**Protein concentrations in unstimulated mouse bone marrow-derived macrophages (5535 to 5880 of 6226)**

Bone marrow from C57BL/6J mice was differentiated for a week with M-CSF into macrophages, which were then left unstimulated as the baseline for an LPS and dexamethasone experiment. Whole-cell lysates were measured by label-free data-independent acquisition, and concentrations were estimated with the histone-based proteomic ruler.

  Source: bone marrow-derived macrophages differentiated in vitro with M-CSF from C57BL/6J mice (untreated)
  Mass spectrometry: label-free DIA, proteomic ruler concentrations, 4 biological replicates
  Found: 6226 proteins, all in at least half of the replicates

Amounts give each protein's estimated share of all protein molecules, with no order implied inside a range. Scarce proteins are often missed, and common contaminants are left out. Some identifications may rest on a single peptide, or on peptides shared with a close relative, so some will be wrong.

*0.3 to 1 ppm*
  Acot1 Acyl-coenzyme A thioesterase 1
  Agtpbp1 Cytosolic carboxypeptidase 1
  Akap11 A kinase (PRKA) anchor protein 11
  Ankib1 Ankyrin repeat and IBR domain-containing protein 1
  Ankrd28 Serine/threonine-protein phosphatase 6 regulatory ankyrin repeat subunit A
  Arid4a AT-rich interactive domain-containing protein 4A
  Arl6ip4 ADP-ribosylation factor-like protein 6-interacting protein 4
  Atp11b Phospholipid-transporting ATPase IF
  B3galnt1 UDP-GalNAc:beta-1,3-N-acetylgalactosaminyltransferase 1
  Bms1 BMS1 homolog, ribosome assembly protein (Yeast)
  Brd1 Bromodomain-containing protein 1
  Cap2 Adenylyl cyclase-associated protein 2
  Cask Peripheral plasma membrane protein CASK
  Ccdc88a Girdin
  Cd300lb CMRF35-like molecule 7
  Cdk13 Cyclin-dependent kinase 13
  Cdk7 Cyclin-dependent kinase 7
  Clec10a C-type lectin domain family 10 member A
  Cmklr1 Chemerin-like receptor 1
  Cnnm2 Metal transporter CNNM2
  Coa6 Cytochrome c oxidase assembly factor 6 homolog
  Col5a1 Collagen alpha-1(V) chain
  Col8a1 Collagen alpha-1(VIII) chain
  Cracdl Capping protein-inhibiting regulator of actin-like
  Daam1 Disheveled-associated activator of morphogenesis 1
  Dnajc16 DnaJ homolog subfamily C member 16
  Dpy30 Protein dpy-30 homolog
  Dram1 DNA damage-regulated autophagy modulator protein 1
  Erc1 ELKS/Rab6-interacting/CAST family member 1
  Evc EvC complex member EVC
  Fars2 Phenylalanine--tRNA ligase, mitochondrial
  Filip1l Filamin A-interacting protein 1-like
  Gramd1b Protein Aster-B
  Icoslg ICOS ligand
  Irak1 Interleukin-1 receptor-associated kinase 1
  Itpr3 Inositol 1,4,5-trisphosphate-gated calcium channel ITPR3
  Itprip Inositol 1,4,5-trisphosphate receptor-interacting protein
  Kctd5 BTB/POZ domain-containing protein KCTD5
  Kif2b Kinesin-like protein KIF2B
  Loxl3 Lysyl oxidase homolog 3
  Manbal Protein MANBAL
  Mars2 Methionine--tRNA ligase, mitochondrial
  Med8 Mediator of RNA polymerase II transcription subunit 8
  Mib1 E3 ubiquitin-protein ligase MIB1
  Mtmr1 Phosphatidylinositol-3-phosphate phosphatase MTMR1
  Nab1 NGFI-A-binding protein 1
  Ncoa3 Nuclear receptor coactivator
  Ncoa7 Nuclear receptor coactivator 7
  Nlrc4 NLR family CARD domain-containing protein 4
  Nol6 Nucleolar protein 6
  Nsun5 28S rRNA (cytosine-C(5))-methyltransferase
  Padi2 Protein-arginine deiminase type-2
  Pcmtd2 Protein-L-isoaspartate O-methyltransferase domain-containing protein 2
  Pkp1 Plakophilin-1
  Plau Urokinase-type plasminogen activator
  Pld1 Phospholipase D1
  Polr1f DNA-directed RNA polymerase I subunit RPA43
  Prpf18 Pre-mRNA-splicing factor 18
  Q5XFZ0 UPF0711 protein C18orf21 homolog
  Retsat All-trans-retinol 13,14-reductase
  Ric1 Guanine nucleotide exchange factor subunit RIC1
  Ring1 E3 ubiquitin-protein ligase RING1
  Rmnd1 Required for meiotic nuclear division protein 1 homolog
  Rxylt1 Ribitol-5-phosphate xylosyltransferase 1
  Sap130 Histone deacetylase complex subunit SAP130
  Scaf1 Splicing factor, arginine/serine-rich 19
  Serpinb6a Serine (or cysteine) peptidase inhibitor, clade B, member 6a
  Sesn2 Sestrin-2
  Setdb1 Histone-lysine N-methyltransferase SETDB1
  Slc25a35 Solute carrier family 25 member 35
  Slc26a2 Sulfate transporter
  Slc50a1 Sugar transporter SWEET1
  Slc7a7 Y+L amino acid transporter 1
  Slc8b1 Mitochondrial sodium/calcium exchanger protein
  Smarcad1 SWI/SNF-related matrix-associated actin-dependent regulator of chromatin subfamily A containing DEAD/H box 1
  Smarcal1 SWI/SNF-related matrix-associated actin-dependent regulator of chromatin subfamily A-like protein 1
  Snx33 Sorting nexin-33
  Sp2 Transcription factor Sp2
  Stim2 Stromal interaction molecule 2
  Tgfb1i1 Transforming growth factor beta-1-induced transcript 1 protein
  Tha1 L-threonine aldolase
  Tinagl1 Tubulointerstitial nephritis antigen-like
  Tlr1 Toll-like receptor 1
  Tmem201 Transmembrane protein 201
  Tnfrsf14 Tumor necrosis factor receptor superfamily member 14
  Ttf2 Transcription termination factor 2
  Ubr3 E3 ubiquitin-protein ligase UBR3
  Ugt1a6 UDP-glucuronosyltransferase 1A6
  Uros Uroporphyrinogen-III synthase
  Uxs1 UDP-glucuronic acid decarboxylase 1
  Vezf1 Vascular endothelial zinc finger 1
  Zfyve16 Zinc finger FYVE domain-containing protein 16
  Zfyve19 Abscission/NoCut checkpoint regulator

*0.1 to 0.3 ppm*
  9930111J21Rik2 RIKEN cDNA 9930111J21 gene 2
  Aar2 Protein AAR2 homolog
  Adck5 Uncharacterized aarF domain-containing protein kinase 5
  Alg12 Dol-P-Man:Man(7)GlcNAc(2)-PP-Dol alpha-1,6-mannosyltransferase
  Atg13 Autophagy-related protein 13
  Baz1a Bromodomain adjacent to zinc finger domain protein 1A
  Bfar Bifunctional apoptosis regulator
  Brd3 Bromodomain-containing protein 3
  Bud13 BUD13 homolog
  C2cd2l Phospholipid transfer protein C2CD2L
  Carmil1 F-actin-uncapping protein LRRC16A
  Cd300lf CMRF35-like molecule 1
  Cd69 Early activation antigen CD69
  Cdc26 Anaphase-promoting complex subunit CDC26
  Cemip2 Cell surface hyaluronidase
  Cep131 Centrosomal protein of 131 kDa
  Champ1 Chromosome alignment-maintaining phosphoprotein 1
  Cmip C-Maf-inducing protein
  Col6a2 Collagen alpha-2(VI) chain
  Colec12 Collectin-12
  Cp Ceruloplasmin
  Crip2 Cysteine-rich protein 2
  Ctif CBP80/20-dependent translation initiation factor
  Ctnna2 Catenin alpha-2
  Cyld Ubiquitin carboxyl-terminal hydrolase CYLD
  Dapk3/Dapk2 Death-associated protein kinase 3
  Dcaf11 DDB1- and CUL4-associated factor 11
  Dcun1d3 DCN1-like protein 3
  Ddhd1 Phospholipase DDHD1
  Ddx31 ATP-dependent DNA helicase DDX31
  Dennd5a DENN domain-containing protein 5A
  Deptor DEP domain-containing mTOR-interacting protein
  Dhrs11 Dehydrogenase/reductase SDR family member 11
  Dhx32 Putative pre-mRNA-splicing factor ATP-dependent RNA helicase DHX32
  Dhx34 Probable ATP-dependent RNA helicase DHX34
  Dhx40 Probable ATP-dependent RNA helicase DHX40
  Dhx57 Putative ATP-dependent RNA helicase DHX57
  Dip2c Dip2c protein
  Dis3l DIS3-like exonuclease 1
  Dmxl2 DmX-like protein 2
  Dnaaf10 Dynein axonemal assembly factor 10
  Dnajc17 DnaJ homolog subfamily C member 17
  Dock5 Dedicator of cytokinesis protein 5
  Dolk Dolichol kinase
  Dpcd Protein DPCD
  Dph2 2-(3-amino-3-carboxypropyl)histidine synthase subunit 2
  Dpp4 Dipeptidyl peptidase 4
  Dtx2 Probable E3 ubiquitin-protein ligase DTX2
  Dvl2 Segment polarity protein dishevelled homolog DVL-2
  Dxo Decapping nuclease
  Dyrk1a Dual specificity tyrosine-phosphorylation-regulated kinase 1A
  Ears2 Nondiscriminating glutamyl-tRNA synthetase EARS2, mitochondrial
  Ecsit Evolutionarily conserved signaling intermediate in Toll pathway, mitochondrial
  Edem3 ER degradation-enhancing alpha-mannosidase-like protein 3
  Eef2kmt Protein-lysine N-methyltransferase EEF2KMT
  Ehmt1 Histone-lysine N-methyltransferase EHMT1
  Elk3 ETS domain-containing protein Elk-3
  Ell RNA polymerase II elongation factor ELL
  Emilin2 EMILIN-2
  Epx Eosinophil peroxidase
  Erich1 Glutamate-rich 1
  Eya3 Protein phosphatase EYA3
  F13b Coagulation factor XIII B chain
  Fah Fumarylacetoacetase
  Fam118b Protein FAM118B
  Fas Tumor necrosis factor receptor superfamily member 6
  Fastkd2 FAST kinase domain-containing protein 2, mitochondrial
  Fbxl8 F-box/LRR-repeat protein 8
  Fbxo38 F-box only protein 38
  Fchsd1 F-BAR and double SH3 domains protein 1
  Fcsk L-fucose kinase
  Fkbp7 Peptidyl-prolyl cis-trans isomerase FKBP7
  Fmn1 Formin-1
  Fmod Fibromodulin
  Fv4 MLV-related proviral Env polyprotein
  Galnt12 Polypeptide N-acetylgalactosaminyltransferase 12
  Galnt6 Polypeptide N-acetylgalactosaminyltransferase 6
  Gdpgp1 GDP-D-glucose phosphorylase 1
  Gle1 mRNA export factor GLE1
  Golm1 Golgi membrane protein 1
  H2-Q4 Histocompatibility 2, Q region locus 4
  Habp4 Intracellular hyaluronan-binding protein 4
  Hacl1 2-hydroxyacyl-CoA lyase 1
  Haus6 HAUS augmin-like complex, subunit 6
  Herc1 HECT and RLD domain-containing E3 ubiquitin protein ligase family member 1
  Hsd3b7 3 beta-hydroxysteroid dehydrogenase type 7
  Ifi44 Interferon-induced protein 44
  Igfbp3 Insulin-like growth factor-binding protein 3
  Il18bp Interleukin-18-binding protein
  Ints10 Integrator complex subunit 10
  Ints12 Integrator complex subunit 12
  Itpripl2 Inositol 1,4,5-trisphosphate receptor-interacting protein-like 2
  Jak3 Tyrosine-protein kinase JAK3
  Katnb1 Katanin p80 WD40 repeat-containing subunit B1
  Kbtbd2 Kelch repeat and BTB domain-containing protein 2
  Kctd10 BTB/POZ domain-containing adapter for CUL3-mediated RhoA degradation protein 3
  Khdc4 KH homology domain-containing protein 4
  Kiaa0319l Dyslexia-associated protein KIAA0319-like protein
  Klhl6 Kelch-like protein 6
  Kyat1 Kynurenine--oxoglutarate transaminase 1
  L2hgdh L-2-hydroxyglutarate dehydrogenase, mitochondrial
  Lcat Phosphatidylcholine-sterol acyltransferase
  Leng8 Leukocyte receptor cluster member 8 homolog
  Lrrc75a Leucine-rich repeat-containing protein 75A
  Lrrc8d Volume-regulated anion channel subunit LRRC8D
  Map4k5 Mitogen-activated protein kinase kinase kinase kinase 5
  Mark3 MAP/microtubule affinity-regulating kinase 3
  Maz Myc-associated zinc finger protein
  Mbd1 Methyl-CpG-binding domain protein 1
  Med1 Mediator of RNA polymerase II transcription subunit 1
  Med18 Mediator of RNA polymerase II transcription subunit 18
  Mettl5 rRNA N(6)-adenosine-methyltransferase METTL5
  Mia3 Transport and Golgi organization protein 1 homolog
  Mideas Mitotic deacetylase-associated SANT domain protein
  Mios GATOR2 complex protein MIOS
  Mlx Max-like protein X
  Mnt Max-binding protein MNT
  Mppe1 Metallophosphoesterase 1
  Mtr Methionine synthase
  Mul1 Mitochondrial ubiquitin ligase activator of NFKB 1
  Myo9b Unconventional myosin-IXb
  Nacc2 Nucleus accumbens-associated protein 2
  Nedd1 Protein NEDD1
  Nf1 Neurofibromin
  Nf2 Merlin
  Nfic Nuclear factor 1 C-type
  Nipbl Nipped-B-like protein
  Nostrin Nostrin
  Nsmce3 Non-structural maintenance of chromosomes element 3 homolog
  Nsrp1 Nuclear speckle splicing regulatory protein 1
  Nt5dc3 5'-nucleotidase domain-containing protein 3
  Nudt18 8-oxo-dGDP phosphatase NUDT18
  Oma1 Metalloendopeptidase OMA1, mitochondrial
  Orc4 Origin recognition complex subunit 4
  Osbpl10 Oxysterol-binding protein-related protein 10
  Osbpl7 Oxysterol-binding protein
  Pag1 Phosphoprotein associated with glycosphingolipid-enriched microdomains 1
  Pan2 PAN2-PAN3 deadenylation complex catalytic subunit Pan2
  Panx1 Pannexin-1
  Parp2 Poly [ADP-ribose] polymerase 2
  Pcnx3 Pecanex-like protein 3
  Pde3b cGMP-inhibited 3',5'-cyclic phosphodiesterase 3B
  Pex16 Peroxisomal membrane protein PEX16
  Phf14 PHD finger protein 14
  Phf8/Phf2 Histone lysine demethylase PHF8
  Phrf1 PHD and RING finger domain-containing protein 1
  Pias1 E3 SUMO-protein ligase PIAS1
  Pik3r2 Phosphatidylinositol 3-kinase regulatory subunit beta
  Pik3r6 Phosphoinositide 3-kinase regulatory subunit 6
  Plekhg3 Pleckstrin homology domain-containing family G member 3
  Plod2 Procollagen-lysine,2-oxoglutarate 5-dioxygenase 2
  Plpp1 Phospholipid phosphatase 1
  Poglut2 Protein O-glucosyltransferase 2
  Pola1 DNA polymerase alpha catalytic subunit
  Pole3 DNA polymerase epsilon subunit 3
  Polr3a DNA-directed RNA polymerase subunit
  Polr3c DNA-directed RNA polymerase III subunit RPC3
  Ppp1r12b Protein phosphatase 1 regulatory subunit 12B
  Prkag2 5'-AMP-activated protein kinase subunit gamma-2
  Prkd2 Serine/threonine-protein kinase D2
  Pros1 Vitamin K-dependent protein S
  Q3TTL0 Uncharacterized protein C3orf38 homolog
  Rasal3 RAS protein activator like-3
  Rbmx2 RNA-binding motif protein, X-linked 2
  Rgl1 Ral guanine nucleotide dissociation stimulator-like 1
  Rin2 Ras and Rab interactor 2
  Rint1 RAD50-interacting protein 1
  Rnf123 E3 ubiquitin-protein ligase RNF123
  Rpap1 RNA polymerase II-associated protein 1
  Rpf1 Ribosome production factor 1
  Rpp40 Ribonuclease P protein subunit p40
  Rras2 Ras-related protein R-Ras2
  Rubcn Run domain Beclin-1-interacting and cysteine-rich domain-containing protein
  Rusc1 RUN and SH3 domain-containing protein 1
  Rxra Retinoic acid receptor RXR-alpha
  Sbf2 Myotubularin-related protein 13
  Sccpdh Saccharopine dehydrogenase-like oxidoreductase
  Sdc3 Syndecan-3
  Sde2 Splicing regulator SDE2
  Senp1 Sentrin-specific protease 1
  Sfr1 Swi5-dependent recombination DNA repair protein 1 homolog
  Sh3tc1 SH3 domain and tetratricopeptide repeats 1
  Sh3tc2 SH3 domain and tetratricopeptide repeat-containing protein 2
  Shfl Shiftless antiviral inhibitor of ribosomal frameshifting protein homolog
  Sik3 Serine/threonine-protein kinase SIK3
  Sipa1l1 Signal-induced proliferation-associated 1-like protein 1
  Slc22a13 Solute carrier family 22 member 13
  Slc9a7 Sodium/hydrogen exchanger 7
  Smarcd1 SWI/SNF-related matrix-associated actin-dependent regulator of chromatin subfamily D member 1
  Smg5 Nonsense-mediated mRNA decay factor SMG5
  Snta1 Alpha-1-syntrophin
  Sort1 Sortilin
  Spats2 Spermatogenesis-associated serine-rich protein 2
  Specc1l Cytospin-A
  Speg Striated muscle-specific serine/threonine-protein kinase
  Spire1 Protein spire homolog 1
  Srcap Snf2-related CREBBP activator protein
  Srfbp1 Serum response factor-binding protein 1
  Ssh1 Protein phosphatase Slingshot homolog 1
  Stard7 StAR-related lipid transfer protein 7, mitochondrial
  Susd2 Sushi domain-containing protein 2
  Synj2 Synaptojanin-2
  Tada1 Transcriptional adapter 1
  Tada2b Transcriptional adaptor 2B
  Tbc1d9 TBC1 domain family member 9
  Tcp11l2 T-complex protein 11-like protein 2
  Tent5a Terminal nucleotidyltransferase 5A
  Tepsin AP-4 complex accessory subunit Tepsin
  Terf2ip Telomeric repeat-binding factor 2-interacting protein 1
  Tesl1 Testin
  Tex2 Testis-expressed protein 2
  Thada tRNA (32-2'-O)-methyltransferase regulator THADA
  Tle3 Transducin-like enhancer protein 3
  Tlr4 Toll-like receptor 4
  Tmem176b Transmembrane protein 176B
  Tmem181a Transmembrane protein 181A
  Tmem219 Insulin-like growth factor-binding protein 3 receptor
  Tmem245 Transmembrane protein 245
  Tmem62 Transmembrane protein 62
  Tnfsf13 Tumor necrosis factor ligand superfamily member 13
  Tp53bp1 TP53-binding protein 1
  Tpgs1 Tubulin polyglutamylase complex subunit 1
  Tpst1 Protein-tyrosine sulfotransferase 1
  Triap1 TP53-regulated inhibitor of apoptosis 1
  Trim41 E3 ubiquitin-protein ligase TRIM41
  Trpc4ap Short transient receptor potential channel 4-associated protein
  Tspyl1 Testis-specific Y-encoded-like protein 1
  Tut1 Speckle targeted PIP5K1A-regulated poly(A) polymerase
  Txndc16 Thioredoxin domain-containing protein 16
  Tyk2 Non-receptor tyrosine-protein kinase TYK2
  Tysnd1 Peroxisomal leader peptide-processing protease
  Tyw1 S-adenosyl-L-methionine-dependent tRNA 4-demethylwyosine synthase TYW1
  Urgcp Up-regulator of cell proliferation
  Usp16 Ubiquitin carboxyl-terminal hydrolase 16
  Utp11 Probable U3 small nucleolar RNA-associated protein 11
  Utp25 U3 small nucleolar RNA-associated protein 25 homolog
  Vav2 Guanine nucleotide exchange factor VAV2
  Vma12 Vacuolar ATPase assembly protein VMA12
  Vps13a Intermembrane lipid transfer protein VPS13A
  Wars2 Tryptophan--tRNA ligase, mitochondrial
  Wdr20 WD repeat-containing protein 20
  Wdr59 GATOR2 complex protein WDR59
  Wdr70 WD repeat-containing protein 70
  Wdr73 Integrator complex assembly factor WDR73
  Wdtc1 WD and tetratricopeptide repeats protein 1
  Wiz Protein Wiz
  Zc3h13 Zinc finger CCCH domain-containing protein 13
  Zc3h7a Zinc finger CCCH type-containing 7 A
  Zcchc2 Zinc finger CCHC domain-containing protein 2
  Zfp869 Zinc finger protein 869
  Znf143 Zinc finger protein 143
  Znf281 Zinc finger protein 281
  Znf592 Zinc finger protein 592